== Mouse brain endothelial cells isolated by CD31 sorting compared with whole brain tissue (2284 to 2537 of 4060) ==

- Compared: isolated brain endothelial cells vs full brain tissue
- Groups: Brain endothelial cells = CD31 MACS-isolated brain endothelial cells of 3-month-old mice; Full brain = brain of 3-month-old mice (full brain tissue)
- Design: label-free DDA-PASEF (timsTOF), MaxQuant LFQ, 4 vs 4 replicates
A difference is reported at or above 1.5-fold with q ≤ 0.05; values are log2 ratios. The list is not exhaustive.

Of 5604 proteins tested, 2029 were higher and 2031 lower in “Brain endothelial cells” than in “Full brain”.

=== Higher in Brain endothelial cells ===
{"Gene": "Galm", "Log2 ratio": "+1.7", "Replicates agreeing": "4/4", "q": 0.0003}
{"Gene": "Stat5b/Stat5a", "Log2 ratio": "+1.7", "Replicates agreeing": "4/4", "q": "6e-05"}
{"Gene": "Map4", "Log2 ratio": "+1.7", "Replicates agreeing": "4/4", "q": "2e-07"}
{"Gene": "IntS13", "Log2 ratio": "+1.7", "Replicates agreeing": "4/4", "q": 0.0004}
{"Gene": "Decr1", "Log2 ratio": "+1.7", "Replicates agreeing": "4/4", "q": "3e-07"}
{"Gene": "Snrpc", "Log2 ratio": "+1.7", "Replicates agreeing": "4/4", "q": 0.0001}
{"Gene": "Sdf2", "Log2 ratio": "+1.7", "Replicates agreeing": "4/4", "q": "1e-05"}
{"Gene": "Nup155", "Log2 ratio": "+1.7", "Replicates agreeing": "4/4", "q": "1e-06"}
{"Gene": "Rabep2", "Log2 ratio": "+1.7", "Replicates agreeing": "4/4", "q": "2e-05"}
{"Gene": "Sdf2l1", "Log2 ratio": "+1.7", "Replicates agreeing": "4/4", "q": "6e-06"}
{"Gene": "Degs1", "Log2 ratio": "+1.7", "Replicates agreeing": "4/4", "q": "5e-06"}
{"Gene": "Cdkn2aip", "Log2 ratio": "+1.7", "Replicates agreeing": "4/4", "q": 0.0003}
{"Gene": "Sil1", "Log2 ratio": "+1.7", "Replicates agreeing": "4/4", "q": 0.007}
{"Gene": "Ralb", "Log2 ratio": "+1.7", "Replicates agreeing": "4/4", "q": "6e-08"}
{"Gene": "Srsf1", "Log2 ratio": "+1.7", "Replicates agreeing": "4/4", "q": "3e-06"}
{"Gene": "Naaa", "Log2 ratio": "+1.7", "Replicates agreeing": "4/4", "q": "9e-07"}
{"Gene": "Ezr", "Log2 ratio": "+1.7", "Replicates agreeing": "4/4", "q": 0.0002}
{"Gene": "Fkbp15", "Log2 ratio": "+1.7", "Replicates agreeing": "4/4", "q": "1e-06"}
{"Gene": "Smpdl3a", "Log2 ratio": "+1.7", "Replicates agreeing": "4/4", "q": "2e-06"}
{"Gene": "Golgb1", "Log2 ratio": "+1.7", "Replicates agreeing": "4/4", "q": "2e-06"}
{"Gene": "Atp2a3", "Log2 ratio": "+1.7", "Replicates agreeing": "4/4", "q": "1e-06"}
{"Gene": "Ccdc90b", "Log2 ratio": "+1.7", "Replicates agreeing": "4/4", "q": "1e-05"}
{"Gene": "Nhp2", "Log2 ratio": "+1.7", "Replicates agreeing": "4/4", "q": 0.005}
{"Gene": "Txndc12", "Log2 ratio": "+1.7", "Replicates agreeing": "4/4", "q": "1e-07"}
{"Gene": "Dennd6a", "Log2 ratio": "+1.7", "Replicates agreeing": "2/2", "q": 0.0003}
{"Gene": "Rps25", "Log2 ratio": "+1.7", "Replicates agreeing": "4/4", "q": "1e-06"}
{"Gene": "Zc3h14", "Log2 ratio": "+1.7", "Replicates agreeing": "4/4", "q": 0.0002}
{"Gene": "Exosc7", "Log2 ratio": "+1.7", "Replicates agreeing": "4/4", "q": "1e-05"}
{"Gene": "Glb1", "Log2 ratio": "+1.7", "Replicates agreeing": "4/4", "q": "2e-07"}
{"Gene": "Ptpn1", "Log2 ratio": "+1.7", "Replicates agreeing": "4/4", "q": "1e-05"}
{"Gene": "Prcp", "Log2 ratio": "+1.7", "Replicates agreeing": "4/4", "q": 0.0005}
{"Gene": "Akap9", "Log2 ratio": "+1.7", "Replicates agreeing": "4/4", "q": 0.002}
{"Gene": "Os9", "Log2 ratio": "+1.7", "Replicates agreeing": "4/4", "q": "3e-05"}
{"Gene": "Nudt14", "Log2 ratio": "+1.7", "Replicates agreeing": "4/4", "q": 0.0001}
{"Gene": "Snrpb/Snrpn", "Log2 ratio": "+1.7", "Replicates agreeing": "4/4", "q": "6e-05"}
{"Gene": "Trip6", "Log2 ratio": "+1.7", "Replicates agreeing": "4/4", "q": 0.007}
{"Gene": "Adpgk", "Log2 ratio": "+1.7", "Replicates agreeing": "4/4", "q": "2e-07"}
{"Gene": "Inpp4b", "Log2 ratio": "+1.7", "Replicates agreeing": "4/4", "q": "1e-05"}
{"Gene": "Prpf31", "Log2 ratio": "+1.7", "Replicates agreeing": "4/4", "q": "2e-06"}
{"Gene": "P4hb", "Log2 ratio": "+1.7", "Replicates agreeing": "4/4", "q": "2e-07"}
{"Gene": "Sec23b", "Log2 ratio": "+1.7", "Replicates agreeing": "4/4", "q": "2e-07"}
{"Gene": "Zyx", "Log2 ratio": "+1.7", "Replicates agreeing": "4/4", "q": "1e-06"}
{"Gene": "Ncl", "Log2 ratio": "+1.7", "Replicates agreeing": "4/4", "q": "2e-07"}
{"Gene": "Ruvbl2", "Log2 ratio": "+1.6", "Replicates agreeing": "4/4", "q": "2e-06"}
{"Gene": "Gba1", "Log2 ratio": "+1.6", "Replicates agreeing": "4/4", "q": "1e-05"}
{"Gene": "Srprb", "Log2 ratio": "+1.6", "Replicates agreeing": "4/4", "q": "3e-06"}
{"Gene": "Agps", "Log2 ratio": "+1.6", "Replicates agreeing": "4/4", "q": "5e-06"}
{"Gene": "Dek", "Log2 ratio": "+1.6", "Replicates agreeing": "4/4", "q": "6e-07"}
{"Gene": "Lasp1", "Log2 ratio": "+1.6", "Replicates agreeing": "4/4", "q": 0.0003}
{"Gene": "Gns", "Log2 ratio": "+1.6", "Replicates agreeing": "4/4", "q": "1e-05"}
{"Gene": "Suclg2", "Log2 ratio": "+1.6", "Replicates agreeing": "4/4", "q": "3e-07"}
{"Gene": "Snrpd3", "Log2 ratio": "+1.6", "Replicates agreeing": "4/4", "q": "2e-05"}
{"Gene": "Rpn2", "Log2 ratio": "+1.6", "Replicates agreeing": "4/4", "q": "1e-07"}
{"Gene": "Mia3", "Log2 ratio": "+1.6", "Replicates agreeing": "4/4", "q": "5e-07"}
{"Gene": "Dnajc9", "Log2 ratio": "+1.6", "Replicates agreeing": "4/4", "q": "2e-07"}
{"Gene": "Dpp7", "Log2 ratio": "+1.6", "Replicates agreeing": "4/4", "q": "1e-05"}
{"Gene": "Tpr", "Log2 ratio": "+1.6", "Replicates agreeing": "4/4", "q": "4e-07"}
{"Gene": "Alg9", "Log2 ratio": "+1.6", "Replicates agreeing": "4/4", "q": 0.01}
{"Gene": "Cox17", "Log2 ratio": "+1.6", "Replicates agreeing": "4/4", "q": "2e-05"}
{"Gene": "Srrm1", "Log2 ratio": "+1.6", "Replicates agreeing": "4/4", "q": "1e-06"}
{"Gene": "Bcat2", "Log2 ratio": "+1.6", "Replicates agreeing": "4/4", "q": "3e-06"}
{"Gene": "Stat3", "Log2 ratio": "+1.6", "Replicates agreeing": "4/4", "q": "3e-07"}
{"Gene": "Rps6ka3", "Log2 ratio": "+1.6", "Replicates agreeing": "4/4", "q": "7e-06"}
{"Gene": "Sparc", "Log2 ratio": "+1.6", "Replicates agreeing": "4/4", "q": "5e-07"}
{"Gene": "Q6PIU9", "Log2 ratio": "+1.6", "Replicates agreeing": "4/4", "q": 0.003}
{"Gene": "Rprd2", "Log2 ratio": "+1.6", "Replicates agreeing": "4/4", "q": "1e-05"}
{"Gene": "Rbm25", "Log2 ratio": "+1.6", "Replicates agreeing": "4/4", "q": "1e-06"}
{"Gene": "Spcs1", "Log2 ratio": "+1.6", "Replicates agreeing": "4/4", "q": "4e-06"}
{"Gene": "Ctsd", "Log2 ratio": "+1.6", "Replicates agreeing": "4/4", "q": "3e-07"}
{"Gene": "Rrp9", "Log2 ratio": "+1.6", "Replicates agreeing": "4/4", "q": 0.01}
{"Gene": "Tbc1d8b", "Log2 ratio": "+1.6", "Replicates agreeing": "4/4", "q": 0.0002}
{"Gene": "Lsm8", "Log2 ratio": "+1.6", "Replicates agreeing": "4/4", "q": 0.0008}
{"Gene": "Supt5h", "Log2 ratio": "+1.6", "Replicates agreeing": "4/4", "q": "2e-06"}
{"Gene": "Mindy1", "Log2 ratio": "+1.6", "Replicates agreeing": "4/4", "q": "5e-06"}
{"Gene": "Hspa5", "Log2 ratio": "+1.6", "Replicates agreeing": "4/4", "q": "5e-07"}
{"Gene": "Vezf1", "Log2 ratio": "+1.6", "Replicates agreeing": "4/4", "q": 0.006}
{"Gene": "Bcas2", "Log2 ratio": "+1.6", "Replicates agreeing": "4/4", "q": "2e-05"}
{"Gene": "Etfb", "Log2 ratio": "+1.6", "Replicates agreeing": "4/4", "q": "2e-07"}
{"Gene": "Wdr35", "Log2 ratio": "+1.6", "Replicates agreeing": "4/4", "q": 0.004}
{"Gene": "Aldh4a1", "Log2 ratio": "+1.6", "Replicates agreeing": "4/4", "q": "2e-07"}
{"Gene": "Ccnk", "Log2 ratio": "+1.6", "Replicates agreeing": "4/4", "q": 0.0008}
{"Gene": "Ints7", "Log2 ratio": "+1.6", "Replicates agreeing": "4/4", "q": 0.0003}
{"Gene": "Steap3", "Log2 ratio": "+1.6", "Replicates agreeing": "4/4", "q": 0.005}
{"Gene": "Ripor1", "Log2 ratio": "+1.6", "Replicates agreeing": "4/4", "q": "4e-06"}
{"Gene": "Cdk9", "Log2 ratio": "+1.6", "Replicates agreeing": "3/3", "q": 0.003}
{"Gene": "Fip1l1", "Log2 ratio": "+1.6", "Replicates agreeing": "4/4", "q": "2e-05"}
{"Gene": "Sec61a1", "Log2 ratio": "+1.6", "Replicates agreeing": "4/4", "q": "5e-05"}
{"Gene": "Emc4", "Log2 ratio": "+1.6", "Replicates agreeing": "4/4", "q": "6e-06"}
{"Gene": "Mical1", "Log2 ratio": "+1.6", "Replicates agreeing": "4/4", "q": "3e-05"}
{"Gene": "Dnajb6", "Log2 ratio": "+1.6", "Replicates agreeing": "4/4", "q": 0.0006}
{"Gene": "Ahctf1", "Log2 ratio": "+1.6", "Replicates agreeing": "4/4", "q": 0.008}
{"Gene": "Gnai2", "Log2 ratio": "+1.6", "Replicates agreeing": "4/4", "q": "4e-07"}
{"Gene": "Sf3b5", "Log2 ratio": "+1.6", "Replicates agreeing": "4/4", "q": "1e-05"}
{"Gene": "Pkn1", "Log2 ratio": "+1.5", "Replicates agreeing": "4/4", "q": "2e-06"}
{"Gene": "Rpl38", "Log2 ratio": "+1.5", "Replicates agreeing": "4/4", "q": "4e-05"}
{"Gene": "Mad1l1", "Log2 ratio": "+1.5", "Replicates agreeing": "4/4", "q": 0.0002}
{"Gene": "Polr2b", "Log2 ratio": "+1.5", "Replicates agreeing": "4/4", "q": "9e-05"}
{"Gene": "Ubr5", "Log2 ratio": "+1.5", "Replicates agreeing": "4/4", "q": 0.003}
{"Gene": "Nomo1", "Log2 ratio": "+1.5", "Replicates agreeing": "4/4", "q": "8e-08"}
{"Gene": "Lrrfip2", "Log2 ratio": "+1.5", "Replicates agreeing": "4/4", "q": 0.0009}
{"Gene": "Stx2", "Log2 ratio": "+1.5", "Replicates agreeing": "4/4", "q": 0.0004}
{"Gene": "Ilf3", "Log2 ratio": "+1.5", "Replicates agreeing": "4/4", "q": "3e-07"}
{"Gene": "Acy3", "Log2 ratio": "+1.5", "Replicates agreeing": "4/4", "q": 0.0002}
{"Gene": "Rpl22", "Log2 ratio": "+1.5", "Replicates agreeing": "4/4", "q": "3e-07"}
{"Gene": "Mob1a/Mob1b", "Log2 ratio": "+1.5", "Replicates agreeing": "4/4", "q": "1e-05"}
{"Gene": "Lgals3", "Log2 ratio": "+1.5", "Replicates agreeing": "4/4", "q": 0.01}
{"Gene": "Gab1", "Log2 ratio": "+1.5", "Replicates agreeing": "4/4", "q": "1e-06"}
{"Gene": "Plcb3", "Log2 ratio": "+1.5", "Replicates agreeing": "4/4", "q": "1e-05"}
{"Gene": "Rhoc", "Log2 ratio": "+1.5", "Replicates agreeing": "4/4", "q": 0.003}
{"Gene": "Cert1", "Log2 ratio": "+1.5", "Replicates agreeing": "4/4", "q": "9e-05"}
{"Gene": "Map4k4", "Log2 ratio": "+1.5", "Replicates agreeing": "4/4", "q": 0.001}
{"Gene": "Gnpnat1", "Log2 ratio": "+1.5", "Replicates agreeing": "4/4", "q": "4e-06"}
{"Gene": "Rpl14", "Log2 ratio": "+1.5", "Replicates agreeing": "4/4", "q": "3e-07"}
{"Gene": "Ergic3", "Log2 ratio": "+1.5", "Replicates agreeing": "4/4", "q": 0.0005}
{"Gene": "Clpx", "Log2 ratio": "+1.5", "Replicates agreeing": "4/4", "q": "3e-05"}
{"Gene": "Ermp1", "Log2 ratio": "+1.5", "Replicates agreeing": "4/4", "q": "6e-07"}
{"Gene": "Nup153", "Log2 ratio": "+1.5", "Replicates agreeing": "4/4", "q": "2e-05"}
{"Gene": "As3mt", "Log2 ratio": "+1.5", "Replicates agreeing": "4/4", "q": "1e-05"}
{"Gene": "Ago1", "Log2 ratio": "+1.5", "Replicates agreeing": "4/4", "q": "9e-06"}
{"Gene": "Irf2bpl", "Log2 ratio": "+1.5", "Replicates agreeing": "4/4", "q": "7e-07"}
{"Gene": "Hnrnpa2b1", "Log2 ratio": "+1.5", "Replicates agreeing": "4/4", "q": "1e-07"}
{"Gene": "Mospd1", "Log2 ratio": "+1.5", "Replicates agreeing": "4/4", "q": 0.002}
{"Gene": "Mcmbp", "Log2 ratio": "+1.5", "Replicates agreeing": "4/4", "q": 0.005}
{"Gene": "Mesd", "Log2 ratio": "+1.5", "Replicates agreeing": "4/4", "q": "1e-05"}
{"Gene": "Vwa5a", "Log2 ratio": "+1.5", "Replicates agreeing": "4/4", "q": "1e-07"}
{"Gene": "Akap8", "Log2 ratio": "+1.5", "Replicates agreeing": "4/4", "q": "2e-06"}
{"Gene": "Leo1", "Log2 ratio": "+1.5", "Replicates agreeing": "4/4", "q": 0.0007}

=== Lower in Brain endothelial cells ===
{"Gene": "Hsph1", "Log2 ratio": -1.7, "Replicates agreeing": "4/4", "q": "4e-07"}
{"Gene": "Ttl", "Log2 ratio": -1.7, "Replicates agreeing": "2/2", "q": 0.01}
{"Gene": "Kndc1", "Log2 ratio": -1.7, "Replicates agreeing": "3/3", "q": 0.003}
{"Gene": "Ap1s1", "Log2 ratio": -1.7, "Replicates agreeing": "4/4", "q": "2e-05"}
{"Gene": "Prkcd", "Log2 ratio": -1.7, "Replicates agreeing": "4/4", "q": "1e-05"}
{"Gene": "Rabgef1", "Log2 ratio": -1.7, "Replicates agreeing": "4/4", "q": 0.01}
{"Gene": "Mpp2", "Log2 ratio": -1.7, "Replicates agreeing": "4/4", "q": "1e-06"}
{"Gene": "Acly", "Log2 ratio": -1.7, "Replicates agreeing": "4/4", "q": "2e-07"}
{"Gene": "Zzef1", "Log2 ratio": -1.7, "Replicates agreeing": "4/4", "q": "4e-05"}
{"Gene": "Slc25a12", "Log2 ratio": -1.7, "Replicates agreeing": "4/4", "q": "4e-07"}
{"Gene": "Arrb1", "Log2 ratio": -1.7, "Replicates agreeing": "4/4", "q": "1e-05"}
{"Gene": "Sphk2", "Log2 ratio": -1.7, "Replicates agreeing": "4/4", "q": "3e-05"}
{"Gene": "Psmb5", "Log2 ratio": -1.7, "Replicates agreeing": "4/4", "q": "1e-05"}
{"Gene": "Dync1li1", "Log2 ratio": -1.7, "Replicates agreeing": "4/4", "q": "4e-07"}
{"Gene": "Htt", "Log2 ratio": -1.7, "Replicates agreeing": "4/4", "q": "1e-07"}
{"Gene": "Mars1", "Log2 ratio": -1.7, "Replicates agreeing": "4/4", "q": "9e-06"}
{"Gene": "Ube3a", "Log2 ratio": -1.6, "Replicates agreeing": "4/4", "q": "5e-07"}
{"Gene": "Acot11", "Log2 ratio": -1.6, "Replicates agreeing": "4/4", "q": "1e-05"}
{"Gene": "Mcam", "Log2 ratio": -1.6, "Replicates agreeing": "2/2", "q": 0.0003}
{"Gene": "Helz2", "Log2 ratio": -1.6, "Replicates agreeing": "4/4", "q": 0.02}
{"Gene": "Stx17", "Log2 ratio": -1.6, "Replicates agreeing": "2/2", "q": 0.001}
{"Gene": "Tsc22d3", "Log2 ratio": -1.6, "Replicates agreeing": "3/3", "q": 0.0005}
{"Gene": "Gja1", "Log2 ratio": -1.6, "Replicates agreeing": "4/4", "q": "4e-06"}
{"Gene": "Vps9d1", "Log2 ratio": -1.6, "Replicates agreeing": "2/2", "q": 0.003}
{"Gene": "Unk", "Log2 ratio": -1.6, "Replicates agreeing": "3/3", "q": 0.002}
{"Gene": "Prmt5", "Log2 ratio": -1.6, "Replicates agreeing": "4/4", "q": "2e-06"}
{"Gene": "Tbcb", "Log2 ratio": -1.6, "Replicates agreeing": "4/4", "q": 0.0002}
{"Gene": "Gpd1l", "Log2 ratio": -1.6, "Replicates agreeing": "4/4", "q": "4e-07"}
{"Gene": "Acy1", "Log2 ratio": -1.6, "Replicates agreeing": "4/4", "q": "1e-05"}
{"Gene": "Tnpo3", "Log2 ratio": -1.6, "Replicates agreeing": "4/4", "q": 0.0002}
{"Gene": "Pi4ka", "Log2 ratio": -1.6, "Replicates agreeing": "4/4", "q": "9e-08"}
{"Gene": "Hint3", "Log2 ratio": -1.6, "Replicates agreeing": "4/4", "q": "3e-05"}
{"Gene": "Rilpl1", "Log2 ratio": -1.6, "Replicates agreeing": "4/4", "q": "8e-05"}
{"Gene": "Mgll", "Log2 ratio": -1.6, "Replicates agreeing": "4/4", "q": "4e-07"}
{"Gene": "Pfdn5", "Log2 ratio": -1.6, "Replicates agreeing": "4/4", "q": "8e-05"}
{"Gene": "Arhgap5", "Log2 ratio": -1.6, "Replicates agreeing": "4/4", "q": "1e-06"}
{"Gene": "Cyth1", "Log2 ratio": -1.6, "Replicates agreeing": "3/3", "q": 0.001}
{"Gene": "Atp9a", "Log2 ratio": -1.6, "Replicates agreeing": "4/4", "q": 0.0002}
{"Gene": "Usp14", "Log2 ratio": -1.6, "Replicates agreeing": "4/4", "q": "6e-07"}
{"Gene": "Pygb", "Log2 ratio": -1.6, "Replicates agreeing": "4/4", "q": "1e-07"}
{"Gene": "Snx4", "Log2 ratio": -1.6, "Replicates agreeing": "4/4", "q": "1e-06"}
{"Gene": "Prkci", "Log2 ratio": -1.6, "Replicates agreeing": "3/3", "q": 0.0002}
{"Gene": "Csnk1g1", "Log2 ratio": -1.6, "Replicates agreeing": "4/4", "q": "7e-05"}
{"Gene": "Wdr91", "Log2 ratio": -1.6, "Replicates agreeing": "4/4", "q": "7e-06"}
{"Gene": "Hectd3", "Log2 ratio": -1.6, "Replicates agreeing": "4/4", "q": 0.0005}
{"Gene": "Cd82", "Log2 ratio": -1.6, "Replicates agreeing": "4/4", "q": "5e-06"}
{"Gene": "Map3k4", "Log2 ratio": -1.6, "Replicates agreeing": "2/2", "q": 0.003}
{"Gene": "Tab1", "Log2 ratio": -1.6, "Replicates agreeing": "3/3", "q": 0.01}
{"Gene": "Pfdn2", "Log2 ratio": -1.6, "Replicates agreeing": "4/4", "q": "4e-05"}
{"Gene": "Cops9", "Log2 ratio": -1.6, "Replicates agreeing": "2/2", "q": 0.009}
{"Gene": "Prkcb", "Log2 ratio": -1.6, "Replicates agreeing": "4/4", "q": "2e-06"}
{"Gene": "Atp2b4", "Log2 ratio": -1.6, "Replicates agreeing": "4/4", "q": "2e-06"}
{"Gene": "Qdpr", "Log2 ratio": -1.6, "Replicates agreeing": "4/4", "q": "1e-07"}
{"Gene": "Cd81", "Log2 ratio": -1.6, "Replicates agreeing": "4/4", "q": "6e-07"}
{"Gene": "Slc25a25", "Log2 ratio": -1.6, "Replicates agreeing": "4/4", "q": "1e-05"}
{"Gene": "Cfl2", "Log2 ratio": -1.6, "Replicates agreeing": "4/4", "q": "6e-07"}
{"Gene": "Slc9a6", "Log2 ratio": -1.6, "Replicates agreeing": "4/4", "q": 0.002}
{"Gene": "Acsbg1", "Log2 ratio": -1.6, "Replicates agreeing": "4/4", "q": "3e-05"}
{"Gene": "Akap10", "Log2 ratio": -1.6, "Replicates agreeing": "4/4", "q": "4e-05"}
{"Gene": "Ap2b1", "Log2 ratio": -1.6, "Replicates agreeing": "4/4", "q": "6e-07"}
{"Gene": "Ankmy2", "Log2 ratio": -1.6, "Replicates agreeing": "4/4", "q": "2e-05"}
{"Gene": "Vps8", "Log2 ratio": -1.6, "Replicates agreeing": "4/4", "q": 0.0002}
{"Gene": "Aldh18a1", "Log2 ratio": -1.6, "Replicates agreeing": "4/4", "q": "4e-07"}
{"Gene": "Cops7a", "Log2 ratio": -1.6, "Replicates agreeing": "4/4", "q": "3e-07"}
{"Gene": "Bola2", "Log2 ratio": -1.6, "Replicates agreeing": "4/4", "q": "2e-06"}
{"Gene": "Frmd5", "Log2 ratio": -1.6, "Replicates agreeing": "4/4", "q": 0.004}
{"Gene": "2310061I04Rik", "Log2 ratio": -1.6, "Replicates agreeing": "4/4", "q": 0.0003}
{"Gene": "Dynll2", "Log2 ratio": -1.6, "Replicates agreeing": "4/4", "q": 0.0003}
{"Gene": "Kif3a", "Log2 ratio": -1.5, "Replicates agreeing": "4/4", "q": "9e-06"}
{"Gene": "Serpine2", "Log2 ratio": -1.5, "Replicates agreeing": "4/4", "q": 0.0006}
{"Gene": "Hspbp1", "Log2 ratio": -1.5, "Replicates agreeing": "4/4", "q": 0.0001}
{"Gene": "Usp5", "Log2 ratio": -1.5, "Replicates agreeing": "4/4", "q": "3e-07"}
{"Gene": "Foxo3", "Log2 ratio": -1.5, "Replicates agreeing": "2/2", "q": 0.006}
{"Gene": "Ppm1b", "Log2 ratio": -1.5, "Replicates agreeing": "4/4", "q": 0.0004}
{"Gene": "Prps1", "Log2 ratio": -1.5, "Replicates agreeing": "4/4", "q": "1e-05"}
{"Gene": "Ipo4", "Log2 ratio": -1.5, "Replicates agreeing": "4/4", "q": "5e-06"}
{"Gene": "Cdh2", "Log2 ratio": -1.5, "Replicates agreeing": "4/4", "q": "2e-05"}
{"Gene": "Slc9a1", "Log2 ratio": -1.5, "Replicates agreeing": "4/4", "q": "5e-06"}
{"Gene": "Ptn", "Log2 ratio": -1.5, "Replicates agreeing": "3/3", "q": 0.0002}
{"Gene": "Dnal1", "Log2 ratio": -1.5, "Replicates agreeing": "4/4", "q": 0.0003}
{"Gene": "Uchl3/Uchl4", "Log2 ratio": -1.5, "Replicates agreeing": "4/4", "q": "1e-05"}
{"Gene": "Ipo7", "Log2 ratio": -1.5, "Replicates agreeing": "4/4", "q": "3e-07"}
{"Gene": "Cltc", "Log2 ratio": -1.5, "Replicates agreeing": "4/4", "q": "1e-07"}
{"Gene": "Psmg1", "Log2 ratio": -1.5, "Replicates agreeing": "4/4", "q": 0.002}
{"Gene": "Carm1", "Log2 ratio": -1.5, "Replicates agreeing": "4/4", "q": "2e-06"}
{"Gene": "Cpeb2", "Log2 ratio": -1.5, "Replicates agreeing": "2/2", "q": 0.006}
{"Gene": "Panx2", "Log2 ratio": -1.5, "Replicates agreeing": "2/2", "q": 0.003}
{"Gene": "Kif2a", "Log2 ratio": -1.5, "Replicates agreeing": "4/4", "q": "3e-07"}
{"Gene": "Hdhd2", "Log2 ratio": -1.5, "Replicates agreeing": "4/4", "q": "6e-08"}
{"Gene": "Micall1", "Log2 ratio": -1.5, "Replicates agreeing": "3/3", "q": 0.002}
{"Gene": "Aldh3b1", "Log2 ratio": -1.5, "Replicates agreeing": "4/4", "q": "3e-05"}
{"Gene": "Pacs2", "Log2 ratio": -1.5, "Replicates agreeing": "4/4", "q": "8e-06"}
{"Gene": "Tpi1", "Log2 ratio": -1.5, "Replicates agreeing": "4/4", "q": "5e-06"}
{"Gene": "Higd1a", "Log2 ratio": -1.5, "Replicates agreeing": "4/4", "q": 0.0001}
{"Gene": "Mink1", "Log2 ratio": -1.5, "Replicates agreeing": "4/4", "q": "1e-05"}
{"Gene": "Pik3ca", "Log2 ratio": -1.5, "Replicates agreeing": "4/4", "q": "3e-06"}
{"Gene": "Kifbp", "Log2 ratio": -1.5, "Replicates agreeing": "4/4", "q": "2e-05"}
{"Gene": "Cfl1", "Log2 ratio": -1.5, "Replicates agreeing": "4/4", "q": 0.0002}
{"Gene": "Prpsap1", "Log2 ratio": -1.5, "Replicates agreeing": "4/4", "q": 0.0002}
{"Gene": "Psmb6", "Log2 ratio": -1.5, "Replicates agreeing": "4/4", "q": "7e-05"}
{"Gene": "Lipt2", "Log2 ratio": -1.5, "Replicates agreeing": "2/2", "q": 0.02}
{"Gene": "Nrn1", "Log2 ratio": -1.5, "Replicates agreeing": "3/3", "q": 0.005}
{"Gene": "Map4k3", "Log2 ratio": -1.5, "Replicates agreeing": "2/2", "q": 0.0002}
{"Gene": "Ephx2", "Log2 ratio": -1.5, "Replicates agreeing": "4/4", "q": "2e-05"}
{"Gene": "Armh3", "Log2 ratio": -1.5, "Replicates agreeing": "4/4", "q": 0.0002}
{"Gene": "Mff", "Log2 ratio": -1.5, "Replicates agreeing": "4/4", "q": "8e-07"}
{"Gene": "Dctn6", "Log2 ratio": -1.5, "Replicates agreeing": "3/3", "q": "6e-05"}
{"Gene": "Gng7", "Log2 ratio": -1.5, "Replicates agreeing": "4/4", "q": 0.0003}
{"Gene": "Armc1", "Log2 ratio": -1.5, "Replicates agreeing": "4/4", "q": "9e-07"}
{"Gene": "Trappc9", "Log2 ratio": -1.5, "Replicates agreeing": "4/4", "q": "1e-05"}
{"Gene": "Vps13a", "Log2 ratio": -1.5, "Replicates agreeing": "4/4", "q": "3e-07"}
{"Gene": "Micu1", "Log2 ratio": -1.5, "Replicates agreeing": "4/4", "q": "1e-06"}
{"Gene": "Asrgl1", "Log2 ratio": -1.5, "Replicates agreeing": "4/4", "q": "4e-07"}
{"Gene": "Fnbp1", "Log2 ratio": -1.5, "Replicates agreeing": "4/4", "q": "4e-05"}
{"Gene": "Septin8", "Log2 ratio": -1.5, "Replicates agreeing": "4/4", "q": "4e-07"}
{"Gene": "Fhip1b", "Log2 ratio": -1.5, "Replicates agreeing": "4/4", "q": "2e-05"}
{"Gene": "Ptprf", "Log2 ratio": -1.5, "Replicates agreeing": "4/4", "q": 0.001}
{"Gene": "Wbp2", "Log2 ratio": -1.5, "Replicates agreeing": "4/4", "q": "1e-06"}
{"Gene": "Ywhab", "Log2 ratio": -1.5, "Replicates agreeing": "4/4", "q": "2e-05"}
{"Gene": "Myh10", "Log2 ratio": -1.5, "Replicates agreeing": "4/4", "q": 0.001}
{"Gene": "Rab3gap1", "Log2 ratio": -1.5, "Replicates agreeing": "4/4", "q": "4e-07"}
{"Gene": "Wdr54", "Log2 ratio": -1.5, "Replicates agreeing": "4/4", "q": "1e-05"}
{"Gene": "Cers1", "Log2 ratio": -1.5, "Replicates agreeing": "4/4", "q": 0.0007}
{"Gene": "Hint1", "Log2 ratio": -1.4, "Replicates agreeing": "4/4", "q": "3e-06"}
{"Gene": "Rab5a", "Log2 ratio": -1.4, "Replicates agreeing": "4/4", "q": "2e-06"}
{"Gene": "Cand1", "Log2 ratio": -1.4, "Replicates agreeing": "4/4", "q": "8e-08"}
{"Gene": "Mtfr1l", "Log2 ratio": -1.4, "Replicates agreeing": "4/4", "q": "3e-07"}